## CHMP3 (Charged multivesicular body protein 3) in Equus caballus

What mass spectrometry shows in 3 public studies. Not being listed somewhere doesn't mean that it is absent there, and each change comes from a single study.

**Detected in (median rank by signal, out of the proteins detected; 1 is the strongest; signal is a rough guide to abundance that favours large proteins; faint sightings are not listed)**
- articular cartilage; rank 640 of 3000 (1 study)
- superficial digital flexor tendon; rank 1500 of 4600 (1 study)
- common digital extensor tendon; rank 1700 of 3800 (1 study)
- left atrium; rank 1500 of 2500 (1 study)
- deep digital flexor tendon; rank 2000 of 3900 (1 study)